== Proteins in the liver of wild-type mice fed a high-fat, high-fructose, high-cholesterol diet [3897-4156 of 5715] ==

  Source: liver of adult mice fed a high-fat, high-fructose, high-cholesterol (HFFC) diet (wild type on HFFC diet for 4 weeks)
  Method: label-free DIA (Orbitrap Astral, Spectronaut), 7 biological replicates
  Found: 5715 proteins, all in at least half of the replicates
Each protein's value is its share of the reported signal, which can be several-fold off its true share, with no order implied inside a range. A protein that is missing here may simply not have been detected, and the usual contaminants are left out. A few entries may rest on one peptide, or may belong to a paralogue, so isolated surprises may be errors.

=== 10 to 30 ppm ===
  Aak1 [Q3UHJ0]
  Abhd3 [Q91ZH7]
  Adipoq [Q60994]
  Alg2 [Q9DBE8]
  Alkbh5 [Q3TSG4]
  Alox5ap [P30355]
  Ankrd28 [Q505D1]
  Arhgap29 [Q8CGF1]
  Arhgef1 [Q61210]
  Arhgef10l [A2AWP8]
  Arhgef2 [Q60875]
  Arih2 [Q9Z1K6]
  Atg5 [Q99J83]
  Atpaf1 [Q811I0]
  Aurka [P97477]
  B4gat1 [Q8BWP8]
  Basp1 [Q91XV3]
  Bcap29 [Q61334]
  Bcas3 [Q8CCN5]
  Bccip [Q9CWI3]
  Bhmt2 [Q91WS4]
  Bin1 [O08539]
  Bmp2k [Q91Z96]
  Bsdc1 [Q80Y55]
  C1rl [Q3UZ09]
  C4bpa [P08607]
  Cbx2 [P30658]
  Cbx5 [Q61686]
  Cd82 [P40237]
  Cdc26 [Q99JP4]
  Cdc42ep1 [Q91W92]
  Cdh13 [Q9WTR5]
  Cdh5 [P55284]
  Chid1 [Q922Q9]
  Chmp6 [P0C0A3]
  Clasp2 [Q8BRT1]
  Cmtr1 [Q9DBC3]
  Cog4 [Q8R1U1]
  Col5a2 [Q3U962]
  Commd5 [Q8R395]
  Copz2 [Q9JHH9]
  Coq10b [Q3THF9]
  Coq8b [Q566J8]
  Cox17 [P56394]
  Cox18 [Q8VC74]
  Cox7a2l [Q61387]
  Cpsf3 [Q9QXK7]
  Crlf3 [Q9Z2L7]
  Cst3 [P21460]
  Cul4b [A2A432]
  Cyp2j6 [O54750]
  D17h6s53e [Q9Z1R4]
  Dctpp1 [Q9QY93]
  Ddx18 [Q8K363]
  Ddx19a [Q61655]
  Ddx24 [Q9ESV0]
  Dhodh [O35435]
  Dhx58 [Q99J87]
  Diaph2 [O70566]
  Dis3 [Q9CSH3]
  Dnajb9 [Q9QYI6]
  Dnajc22 [Q8CHS2]
  Dpf2 [Q61103]
  Elmo3 [Q8BYZ7]
  Enoph1 [Q8BGB7]
  Enpp4 [Q8BTJ4]
  Epm2a [Q9WUA5]
  Erbb3 [Q61526]
  Exosc2 [Q8VBV3]
  Exosc4 [Q921I9]
  Exosc6 [Q8BTW3]
  F5 [O88783]
  F7 [P70375]
  F8a1 [Q00558]
  Fermt3 [Q8K1B8]
  Fkbpl [O35450]
  Fscn1 [Q61553]
  Fto [Q8BGW1]
  Fuom [Q8R2K1]
  G6pc1 [P35576]
  Gabarapl2 [P60521]
  Galnt1 [O08912]
  Gatc [Q8CBY0]
  Git1 [Q68FF6]
  Golga4 [Q91VW5]
  Gtf2f1 [Q3THK3]
  Guf1 [Q8C3X4]
  Hdac2 [P70288]
  Hdac6 [Q9Z2V5]
  Hdgfl3 [Q9JMG7]
  Hfe [P70387]
  Hgh1 [Q8C3I8]
  Homer2 [Q9QWW1]
  Hsd17b7 [O88736]
  Hycc2 [Q8C729]
  Ifit1 [Q64282]
  Ikbkg [O88522]
  Il6st [Q00560]
  Ilvbl [Q8BU33]
  Inpp5b [Q8K337]
  Irgq [Q8VIM9]
  Iws1 [Q8C1D8]
  Jmjd8 [Q3TA59]
  Kdelr1/Kdelr2 [Q99JH8]
  Kif2a [P28740]
  Klc1 [O88447]
  Lamb2 [Q61292]
  Lamc1 [P02468]
  Larp7 [Q05CL8]
  Lemd2 [Q6DVA0]
  Lifr [P42703]
  Lpin1 [Q91ZP3]
  Lyrm2 [Q8R033]
  Maged2 [Q9ER67]
  Map2k6 [P70236]
  Mapk10 [Q61831]
  Mcam [Q8R2Y2]
  Mcl1 [P97287]
  Mgat1 [P27808]
  Mrpl16 [Q99N93]
  Mrps14 [Q9CR88]
  Mtif3 [Q9CZD5]
  Mtm1 [Q9Z2C5]
  Naa30 [Q8CES0]
  Nat10 [Q8K224]
  Nat9 [Q3UG98]
  Ncbp1 [Q3UYV9]
  Ndrg3 [Q9QYF9]
  Ndst1 [Q3UHN9]
  Nedd4l [Q8CFI0]
  Nelfb [Q8C4Y3]
  Nenf [Q9CQ45]
  Nfxl1 [E9Q8I7]
  Nid1 [P10493]
  Nlrp1a [Q2LKU9]
  Nmt2 [O70311]
  Nop2 [Q922K7]
  Nostrin [Q6WKZ7]
  Notch2 [O35516]
  Nt5c2 [Q3V1L4]
  Nt5dc3 [Q3UHB1]
  Nufip2 [Q5F2E7]
  Nup160 [Q9Z0W3]
  Nup50 [Q9JIH2]
  P04945 – Ig kappa chain V-VI region NQ2-6.1
  Paf1 [Q8K2T8]
  Pank1 [Q8K4K6]
  Pard3 [Q99NH2]
  Parg [O88622]
  Parp14 [Q2EMV9]
  Pelp1 [Q9DBD5]
  Pex12 [Q8VC48]
  Pf4 [Q9Z126]
  Pglyrp2 [Q8VCS0]
  Phax [Q9JJT9]
  Pi4kb [Q8BKC8]
  Pik3ap1 [Q9EQ32]
  Pin1 [Q9QUR7]
  Plekhf1 [Q3TB82]
  Plekho2 [Q8K124]
  Plin5 [Q8BVZ1]
  Plscr3 [Q9JIZ9]
  Ppil2 [Q9D787]
  Ppp1r8 [Q8R3G1]
  Pqbp1 [Q91VJ5]
  Ptp4a2 [O70274]
  Ptpra [P18052]
  Ptprd [Q64487]
  Pttg1ip [Q8R143]
  Pus1 [Q9WU56]
  Pusl1 [A2ADA5]
  Qsox1 [Q8BND5]
  Rabl6 [Q5U3K5]
  Ranbp10 [Q6VN19]
  Rap2b [P61226]
  Rars2 [Q3U186]
  Rasa1 [E9PYG6]
  Rbm22 [Q8BHS3]
  Rbm7 [Q9CQT2]
  Rela [Q04207]
  Rfk [Q8CFV9]
  Rock2 [P70336]
  Rpp25l [Q99JH1]
  Rraga [Q80X95]
  Rragc [Q99K70]
  Rras [P10833]
  Rras2 [P62071]
  Rrs1 [Q9CYH6]
  Rtf1 [A2AQ19]
  Saa2 [P05367]
  Sart1 [Q9Z315]
  Sbno1 [Q689Z5]
  Scaf11 [E9PZM7]
  Sdr42e1 [Q9D665]
  Septin10 [Q8C650]
  Sft2d2 [Q8VD57]
  Sfxn3 [Q91V61]
  Shc1 [P98083]
  Siae [P70665]
  Slain2 [Q8CI08]
  Slc25a32 [Q8BMG8]
  Slc39a7 [Q31125]
  Slc44a1 [Q6X893]
  Smarca2 [Q6DIC0]
  Smarce1 [O54941]
  Smpd1 [Q04519]
  Snta1 [Q61234]
  Sntb2 [Q61235]
  Snx15 [Q91WE1]
  Snx8 [Q8CFD4]
  Sod3 [O09164]
  Sp100 [O35892]
  Spg7 [Q3ULF4]
  Spryd7 [Q3TFQ1]
  St3gal1 [P54751]
  St3gal3 [P97325]
  Stap2 [Q8R0L1]
  Stard4 [Q99JV5]
  Szrd1 [Q6NXN1]
  Tbc1d10b [Q8BHL3]
  Tbcd [Q8BYA0]
  Tcea3 [P23881]
  Thoc3 [Q8VE80]
  Tmcc1 [Q69ZZ6]
  Tmem165 [P52875]
  Tnc [Q80YX1]
  Tor1a [Q9ER39]
  Trappc5 [Q9CQA1]
  Trim56 [Q80VI1]
  Trpm5 [Q9JJH7]
  Tsc2 [Q61037]
  Tsr1 [Q5SWD9]
  Tstd1 [E9PY03]
  Ttc7a [Q8BGB2]
  Ttyh2 [Q3TH73]
  Tyk2 [Q9R117]
  Tysnd1 [Q9DBA6]
  Ube2q1/Ube2q2 [Q7TSS2]
  Ubl7 [Q91W67]
  Ubxn7 [Q6P5G6]
  Uck1 [P52623]
  Uri1 [Q3TLD5]
  Usp16 [Q99LG0]
  Usp19 [Q3UJD6]
  Usp8 [Q80U87]
  Vma12 [Q5SYH2]
  Vps26c [O35075]
  Vps28 [Q9D1C8]
  Vti1a [O89116]
  Wbp11 [Q923D5]
  Wdr13 [Q91V09]
  Wdr44 [Q6NVE8]
  Wdr77 [Q99J09]
  Wnk1 [P83741]
  Ybx3 [Q9JKB3]
  Zbtb20 [Q8K0L9]
  Zc3h11a [Q6NZF1]
  Zfyve19 [Q9DAZ9]
  Zhx2 [Q8C0C0]
  Zng1 [Q8VEH6]